Caenorhabditis elegans CELE_F56A8.5, F-box domain-containing protein

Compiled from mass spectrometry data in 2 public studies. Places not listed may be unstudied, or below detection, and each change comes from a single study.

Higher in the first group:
• whole adult Caenorhabditis elegans worms fed E. coli HT115; adult day 12 vs adult day 2, both control RNAi: 2.5-fold (n=5)

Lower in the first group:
• whole L1 larvae of Caenorhabditis elegans (wild type N2); UV-B (60 mJ/cm2, 6 h) vs mock treatment: 2-fold (n=5)
• whole L1 larvae of Caenorhabditis elegans lin-52(n771) mutants; UV-B (60 mJ/cm2, 6 h) vs mock treatment: 1.8-fold (n=5)
• whole adult Caenorhabditis elegans worms fed E. coli HT115; tif-1A RNAi vs control RNAi at adult day 12: 2.5-fold (n=5)